== Matrix metabolite changes in mouse skeletal muscle mitochondria after 20 min incubation with 2.4 µM palmitate ==

Mitochondria isolated from pectoral, forelimb and hindlimb muscles of female C57BL/6J mice were incubated in a buffered medium with ATP, malate, coenzyme A, carnitine and 2.4 µM BSA-bound palmitate. Palmitate is a long-chain fatty acid oxidized by β-oxidation, and the resulting acetyl-CoA feeds the TCA cycle. The matrix fraction, released by freeze-thaw lysis of pelleted mitochondria, was sampled after 20 min of incubation and compared with the start. Metabolites were measured by GC-TOF mass spectrometry.

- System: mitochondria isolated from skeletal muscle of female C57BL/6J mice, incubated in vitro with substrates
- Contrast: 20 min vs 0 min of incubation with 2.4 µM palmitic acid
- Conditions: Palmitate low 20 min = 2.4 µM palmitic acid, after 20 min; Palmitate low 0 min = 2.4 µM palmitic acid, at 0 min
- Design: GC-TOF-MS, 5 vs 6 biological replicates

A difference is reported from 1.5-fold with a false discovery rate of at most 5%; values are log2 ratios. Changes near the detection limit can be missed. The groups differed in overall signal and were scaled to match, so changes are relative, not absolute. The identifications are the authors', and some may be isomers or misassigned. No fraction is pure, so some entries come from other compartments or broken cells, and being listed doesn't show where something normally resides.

Of 63 compounds compared, 4 were higher and 9 lower in “Palmitate low 20 min” than in “Palmitate low 0 min”.

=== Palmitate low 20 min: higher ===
- Nicotinic acid | +1.4, 5/5 agree, q=0.005
- Putrescine | +1.2, 5/5 agree, q=0.003
- 2-Ketoisocaproic acid | +1.0, 5/5 agree, q=0.04
- Ribose | +1.0, 4/5 agree, q=0.04

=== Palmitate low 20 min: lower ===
- Taurine | -7.9, 5/5 agree, q=5e-05
- Aspartic acid | -3.0, 5/5 agree, q=0.004
- Creatinine | -2.6, 5/5 agree, q=1e-06
- Ribulose 5-phosphate | -2.5, 4/5 agree, q=0.04
- Lysine | -1.8, 5/5 agree, q=0.04
- myo-Inositol | -1.6, 5/5 agree, q=0.0002
- Glucose | -1.4, 5/5 agree, q=0.002
- Tryptophan | -1.1, 5/5 agree, q=0.04
- Phosphoethanolamine | -1.0, 5/5 agree, q=0.04

Taurine, aspartate, creatinine, myo-inositol and glucose fall sharply in the matrix fraction over the incubation, consistent with efflux of small solutes into the surrounding buffer. Some of these may be carried over from the muscle homogenate rather than resident in the matrix. Because this compares two time points of one incubation, the changes reflect everything that happens during 20 min in vitro and do not isolate effects of the palmitate dose.